== Vibrio natriegens proteome at 30 °C versus 20 °C at the lowest salinity level ==

Vibrio natriegens is a fast-growing salt-marsh bacterium. Here, bioreactor cultures grown at 30 °C are compared with cultures grown at 20 °C, both at the lowest salinity level (S0) and sampled at the second time point.

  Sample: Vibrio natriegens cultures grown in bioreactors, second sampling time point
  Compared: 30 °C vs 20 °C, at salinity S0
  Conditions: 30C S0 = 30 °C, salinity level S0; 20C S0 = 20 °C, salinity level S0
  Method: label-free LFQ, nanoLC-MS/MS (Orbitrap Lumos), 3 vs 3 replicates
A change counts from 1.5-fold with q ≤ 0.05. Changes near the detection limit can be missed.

Of 522 proteins compared, 19 were higher and 13 lower in “30C S0” than in “20C S0”.

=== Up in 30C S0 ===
symbol	protein	fold
grcA	Autonomous glycyl radical cofactor	29x
BA894_10605	Aldehyde-alcohol dehydrogenase	12x
BA894_05570	Formate acetyltransferase	7.6x
BA894_02475	Periplasmic serine endoprotease DegP-like	5.1x
potD	Putrescine-binding periplasmic protein	4.7x
htpG	Chaperone protein HtpG	4.4x
metE	5-methyltetrahydropteroyltriglutamate--homocysteine methyltransferase	3.2x
BA894_13730	Aspartokinase	2.7x
BA894_09545	Saccharopine dehydrogenase	2.7x
pgi	Glucose-6-phosphate isomerase	2.5x
BA894_02310	Lipoprotein	2.2x
BA894_13960	Acetylglutamate kinase	2x
asnS	Asparagine--tRNA ligase	2x
cysN	Sulfate adenylyltransferase subunit 1	1.9x
BA894_13990	Bifunctional aspartate kinase/homoserine dehydrogenase II	1.9x
cysJ	Sulfite reductase	1.8x
BA894_04960	Colicin I receptor	1.8x
BA894_13985	Methylenetetrahydrofolate reductase	1.6x
cysD	Sulfate adenylyltransferase subunit 2	1.6x

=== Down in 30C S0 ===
gene	protein	fold
BA894_16640	Cold-shock protein	19x
rhlE	ATP-dependent RNA helicase RhlE	13x
BA894_07765	ABC-F family ATPase	4.4x
BA894_23990	Cold-shock protein	3.5x
BA894_23380	ABC transporter substrate-binding protein	3.3x
BA894_16660	Peroxiredoxin	3.2x
deaD	ATP-dependent RNA helicase DeaD	3.2x
BA894_00705	GTP-binding protein TypA	2.3x
pnp	Polyribonucleotide nucleotidyltransferase	2.2x
BA894_09475	Peptidase	1.9x
thiC	Phosphomethylpyrimidine synthase	1.9x
BA894_15205	Thioredoxin	1.7x
iscS	Cysteine desulfurase IscS	1.7x

Proteins associated with cold adaptation are lower at 30 °C, including two cold-shock proteins and the RNA helicases RhlE and DeaD, which help unwind RNA structures that are stabilized at low temperature. GrcA, pyruvate formate-lyase and the aldehyde-alcohol dehydrogenase rise, pointing to more fermentative metabolism. Several sulfate assimilation and methionine synthesis enzymes (CysD, CysN, CysJ, MetE) also rise.